== Rattus norvegicus Coiled-coil domain 40 molecular ruler complex subunit (Ccdc40) ==

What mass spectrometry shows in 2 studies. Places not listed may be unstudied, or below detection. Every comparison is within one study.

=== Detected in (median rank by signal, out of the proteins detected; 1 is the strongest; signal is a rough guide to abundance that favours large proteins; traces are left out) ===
* spermatocytes  no. 2100 of 4300 (1 study)
* spermatids  no. 2100 of 4200 (1 study)
* lung  no. 2500 of 5100 (1 study)
* testis  no. 3900 of 5600 (1 study)

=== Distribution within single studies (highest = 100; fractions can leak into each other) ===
* lung 100, testis 40